## Proteins of mouse soleus muscle from control mice in a hindlimb-unloading study (rows 1–330 of 660)

Soleus muscle was taken from adult male C57BL/6J mice that served as normally loaded controls in a six-week hindlimb-unloading experiment. The soleus is a postural hindlimb muscle with a large share of slow, oxidative fibres. It is studied here as a site of disuse atrophy relevant to spaceflight and bed rest. Proteins were identified and quantified by label-free LC-MS/MS.

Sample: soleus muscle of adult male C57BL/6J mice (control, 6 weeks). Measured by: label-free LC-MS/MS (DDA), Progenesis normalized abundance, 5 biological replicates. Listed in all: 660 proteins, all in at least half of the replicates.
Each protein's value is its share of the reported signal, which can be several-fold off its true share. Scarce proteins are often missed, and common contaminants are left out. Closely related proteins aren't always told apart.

| rank | symbol | share (ppm) |
| --- | --- | --- |
| 1 | Mb | 74000 |
| 2 | Ckm | 73000 |
| 3 | Myh7 | 44000 |
| 4 | Acta1 | 42000 |
| 5 | Aldoa | 38000 |
| 6 | Myl3 | 35000 |
| 7 | Ca3 | 31000 |
| 8 | Myh1 | 30000 |
| 9 | Actn2 | 28000 |
| 10 | Gapdh | 27000 |
| 11 | Mdh2 | 25000 |
| 12 | Atp5f1b | 24000 |
| 13 | Aco2 | 23000 |
| 14 | Fhl1 | 23000 |
| 15 | Mdh1 | 17000 |
| 16 | Cryab | 15000 |
| 17 | Tpm2 | 15000 |
| 18 | Ckmt2 | 14000 |
| 19 | Idh2 | 14000 |
| 20 | Eno3 | 13000 |
| 21 | Tpm1 | 13000 |
| 22 | Pkm | 13000 |
| 23 | Got2 | 12000 |
| 24 | Myh8 | 12000 |
| 25 | Atp5f1a | 11000 |
| 26 | Myl1/Plcl1 | 9500 |
| 27 | Got1 | 9300 |
| 28 | Tpm3 | 9000 |
| 29 | Des | 8200 |
| 30 | Tpi1 | 7900 |
| 31 | Pgam2 | 7800 |
| 32 | Fabp3 | 7700 |
| 33 | Pygm | 7500 |
| 34 | Ak1 | 7300 |
| 35 | Atp2a1 | 7000 |
| 36 | Ldb3 | 6700 |
| 37 | Myl11 | 6300 |
| 38 | Ldhb | 6100 |
| 39 | Myl2 | 5400 |
| 40 | Pgk1 | 5300 |
| 41 | Tnnt3 | 5000 |
| 42 | Myot | 4300 |
| 43 | Etfb | 4100 |
| 44 | Ttn | 4100 |
| 45 | Etfa | 3800 |
| 46 | Ldha | 3600 |
| 47 | Flnc | 3600 |
| 48 | Acadl | 3600 |
| 49 | Gpi | 3100 |
| 50 | Tnni2 | 3000 |
| 51 | Hspa8 | 2900 |
| 52 | Uqcrc1 | 2800 |
| 53 | Hspb6 | 2800 |
| 54 | Myh4 | 2600 |
| 55 | Ogdh | 2500 |
| 56 | Vdac1 | 2400 |
| 57 | Tnni1 | 2300 |
| 58 | Myom1 | 2200 |
| 59 | Tnnt1 | 2200 |
| 60 | Acadm | 2100 |
| 61 | Hspb1 | 2100 |
| 62 | Acaa2 | 2000 |
| 63 | Sdha | 1900 |
| 64 | Hadha | 1900 |
| 65 | Dbi | 1900 |
| 66 | Pfkm | 1800 |
| 67 | Dld | 1800 |
| 68 | Pdlim5 | 1700 |
| 69 | Myoz2 | 1700 |
| 70 | Cs | 1700 |
| 71 | Slc25a4 | 1700 |
| 72 | Ankrd2 | 1600 |
| 73 | Fabp4 | 1600 |
| 74 | Fh | 1600 |
| 75 | Hba | 1600 |
| 76 | Uqcrc2 | 1600 |
| 77 | Eci1 | 1500 |
| 78 | Idh3a | 1400 |
| 79 | Aldh6a1 | 1400 |
| 80 | Ugp2 | 1400 |
| 81 | Eef1a2 | 1400 |
| 82 | Park7 | 1400 |
| 83 | Pdhb | 1300 |
| 84 | Ndrg2 | 1300 |
| 85 | Acadvl | 1300 |
| 86 | Adss1 | 1300 |
| 87 | Gatd3 | 1200 |
| 88 | Hbb-b1 | 1200 |
| 89 | Suclg1 | 1200 |
| 90 | Hadh | 1200 |
| 91 | Cfl2 | 1200 |
| 92 | Nme2 | 1200 |
| 93 | Atp5pd | 1200 |
| 94 | Tf | 1200 |
| 95 | Pdha1 | 1100 |
| 96 | Acat1 | 1100 |
| 97 | Cox4i1 | 1100 |
| 98 | Cox5a | 1100 |
| 99 | Gys1 | 1100 |
| 100 | Trim72 | 1100 |
| 101 | Casq1 | 1100 |
| 102 | Atp2a2 | 1000 |
| 103 | Prdx2 | 1000 |
| 104 | Myom3 | 1000 |
| 105 | Prdx5 | 990 |
| 106 | Prdx1/Prdx4 | 970 |
| 107 | Nipsnap2 | 960 |
| 108 | Sucla2 | 960 |
| 109 | Hspa9 | 930 |
| 110 | Hsp90ab1 | 930 |
| 111 | Tnnc1 | 930 |
| 112 | Hadhb | 910 |
| 113 | Aldh2 | 900 |
| 114 | Hspd1 | 890 |
| 115 | Plec | 870 |
| 116 | Atp5po | 850 |
| 117 | Sod2 | 840 |
| 118 | Tnnc2 | 830 |
| 119 | Akr1b1 | 810 |
| 120 | Ivd | 790 |
| 121 | Srl | 760 |
| 122 | Fmod | 740 |
| 123 | Sod1 | 730 |
| 124 | Wdr1 | 730 |
| 125 | Cox6b1 | 730 |
| 126 | Eno1 | 730 |
| 127 | Myoz1 | 720 |
| 128 | Pebp1 | 720 |
| 129 | Atp5f1d | 720 |
| 130 | Eef2 | 710 |
| 131 | Pdlim1 | 700 |
| 132 | Coq9 | 700 |
| 133 | Klhl41 | 680 |
| 134 | Ywhae | 680 |
| 135 | Pgm1 | 670 |
| 136 | Ppia | 660 |
| 137 | Macrod1 | 650 |
| 138 | Gyg1 | 630 |
| 139 | Ndufv1 | 630 |
| 140 | Serpina3k | 620 |
| 141 | Lgals1 | 610 |
| 142 | Atp5f1c | 610 |
| 143 | Oxct1 | 580 |
| 144 | Arhgdia | 570 |
| 145 | Csrp3 | 560 |
| 146 | Gstp1 | 550 |
| 147 | Acsl1 | 540 |
| 148 | Uqcrh | 540 |
| 149 | Prdx6 | 540 |
| 150 | Idh3g | 530 |
| 151 | Nnt | 530 |
| 152 | Vim | 510 |
| 153 | Atp5me | 510 |
| 154 | Slc25a3 | 510 |
| 155 | Ndufs1 | 500 |
| 156 | Dlat | 500 |
| 157 | Cox6a2 | 480 |
| 158 | Ywhag/Sfn | 470 |
| 159 | Col1a2 | 470 |
| 160 | Lmna | 470 |
| 161 | Hk2 | 460 |
| 162 | Atp5mk | 460 |
| 163 | Decr1 | 450 |
| 164 | Cyc1 | 440 |
| 165 | Lmcd1 | 430 |
| 166 | Smyd1 | 430 |
| 167 | Npepps | 430 |
| 168 | Prdx3 | 420 |
| 169 | Actn3 | 420 |
| 170 | Vdac2 | 420 |
| 171 | Synpo2 | 410 |
| 172 | Bdh1 | 410 |
| 173 | Esd | 410 |
| 174 | Cycs | 400 |
| 175 | H2ac4 | 390 |
| 176 | Vcp | 390 |
| 177 | Selenbp1 | 380 |
| 178 | Echs1 | 380 |
| 179 | Gbe1 | 370 |
| 180 | Sdhb | 360 |
| 181 | Dcn | 360 |
| 182 | Hspb2 | 350 |
| 183 | Hint1 | 350 |
| 184 | Adsl | 350 |
| 185 | Ndufb4 | 350 |
| 186 | Hspe1 | 340 |
| 187 | Col1a1 | 340 |
| 188 | Dlst | 340 |
| 189 | Aldh4a1 | 330 |
| 190 | Atp5pf | 310 |
| 191 | Ndufv2 | 310 |
| 192 | Gstm1/Gstm7 | 310 |
| 193 | Atp5pb | 310 |
| 194 | Gsto1 | 290 |
| 195 | Mtco2 | 290 |
| 196 | Mif | 290 |
| 197 | Uqcrfs1 | 290 |
| 198 | Tcap | 290 |
| 199 | Rtn2 | 280 |
| 200 | Ndufa4 | 280 |
| 201 | Mtatp8 | 280 |
| 202 | Acot2 | 280 |
| 203 | Tubb4b | 270 |
| 204 | Capza2 | 270 |
| 205 | Ndufs6 | 270 |
| 206 | Immt | 270 |
| 207 | Acyp2 | 270 |
| 208 | Acads | 270 |
| 209 | Cox6c | 260 |
| 210 | Serpinb6 | 260 |
| 211 | Mybpc2 | 250 |
| 212 | Atp5mf | 250 |
| 213 | Crat | 250 |
| 214 | Atp1a2 | 250 |
| 215 | Uba1 | 250 |
| 216 | Anxa6 | 250 |
| 217 | Pdlim3 | 250 |
| 218 | Myl6b | 240 |
| 219 | Pfn1 | 240 |
| 220 | Ndufa10 | 240 |
| 221 | Ephx2 | 240 |
| 222 | Ywhaz | 230 |
| 223 | Ech1 | 230 |
| 224 | Slc25a12 | 230 |
| 225 | Apobec2 | 230 |
| 226 | Hspa5 | 230 |
| 227 | Atp5f1e | 230 |
| 228 | Glud1 | 220 |
| 229 | Ndufa8 | 220 |
| 230 | Serpina1c | 220 |
| 231 | Ddt | 210 |
| 232 | Ndufa2 | 210 |
| 233 | Cacna2d1 | 200 |
| 234 | Etfdh | 200 |
| 235 | Myh3 | 200 |
| 236 | Gnas/Gna12 | 200 |
| 237 | Hibch | 190 |
| 238 | Bin1 | 190 |
| 239 | Cat | 190 |
| 240 | Atp5mg | 190 |
| 241 | Pvalb | 190 |
| 242 | Lum | 190 |
| 243 | Coq8a | 190 |
| 244 | Ndufb10 | 190 |
| 245 | Glo1 | 190 |
| 246 | Aspn | 190 |
| 247 | Chchd3 | 190 |
| 248 | Cox7a1 | 190 |
| 249 | Serpina1e | 180 |
| 250 | Tuba4a | 180 |
| 251 | Tufm | 180 |
| 252 | Myh6 | 170 |
| 253 | Adh5 | 170 |
| 254 | Bgn | 170 |
| 255 | Col12a1 | 170 |
| 256 | Pdhx | 160 |
| 257 | Gpd1 | 150 |
| 258 | Ndufb8 | 150 |
| 259 | Obscn | 150 |
| 260 | Phpt1 | 150 |
| 261 | Mpi | 150 |
| 262 | Ppp2r1a | 140 |
| 263 | Ndufa5 | 140 |
| 264 | Anxa2 | 140 |
| 265 | Bcat2 | 140 |
| 266 | Ndufb9 | 140 |
| 267 | H2bc4 | 140 |
| 268 | Hspb7 | 140 |
| 269 | Cpt2 | 140 |
| 270 | Rpsa | 140 |
| 271 | Casq2 | 140 |
| 272 | Ndufs3 | 130 |
| 273 | Vcl | 130 |
| 274 | Naca | 130 |
| 275 | Ndufb5 | 130 |
| 276 | Tpt1 | 130 |
| 277 | H3-5 | 130 |
| 278 | Uqcrq | 130 |
| 279 | Synpo2l | 120 |
| 280 | Pdk2 | 120 |
| 281 | Ahsg | 120 |
| 282 | Ndufa13 | 120 |
| 283 | P4hb | 120 |
| 284 | Fhl3 | 120 |
| 285 | Hspa4 | 120 |
| 286 | Cfl1 | 120 |
| 287 | Nol3 | 120 |
| 288 | Prelp | 110 |
| 289 | Ahcy | 110 |
| 290 | Ndufa9 | 110 |
| 291 | Ndufb7 | 110 |
| 292 | Ttr | 110 |
| 293 | Adk | 100 |
| 294 | Idh1 | 100 |
| 295 | Capzb | 100 |
| 296 | Eef1g | 100 |
| 297 | Cd36 | 98 |
| 298 | Prkar2a | 96 |
| 299 | Acot13 | 95 |
| 300 | Akr1b8/Akr1b7 | 95 |
| 301 | Ndufc2 | 95 |
| 302 | Isoc2a | 92 |
| 303 | Hibadh | 92 |
| 304 | Ogn | 92 |
| 305 | Ube2v1 | 90 |
| 306 | Kgd4 | 88 |
| 307 | Spr | 88 |
| 308 | Ndufa12 | 86 |
| 309 | Fkbp1a | 85 |
| 310 | Pccb | 84 |
| 311 | Ndufa6 | 84 |
| 312 | Pgam1 | 83 |
| 313 | Rack1 | 83 |
| 314 | Nqo1 | 83 |
| 315 | Acp1 | 79 |
| 316 | Lrpprc | 78 |
| 317 | Smpx | 78 |
| 318 | Fth1 | 77 |
| 319 | Usp5 | 77 |
| 320 | Ndufa11 | 76 |
| 321 | Pgp | 76 |
| 322 | Hint2 | 76 |
| 323 | Cavin1 | 75 |
| 324 | Rnh1 | 75 |
| 325 | Ran | 75 |
| 326 | Gdi2 | 75 |
| 327 | Cbr1 | 73 |
| 328 | Ndufa7 | 69 |
| 329 | Ndufs2 | 69 |
| 330 | Gpt | 67 |

Myoglobin and muscle creatine kinase top the list, followed by contractile proteins. Both slow myosin (Myh7) and fast myosin (Myh1) rank highly, which fits the mixed fibre make-up of mouse soleus.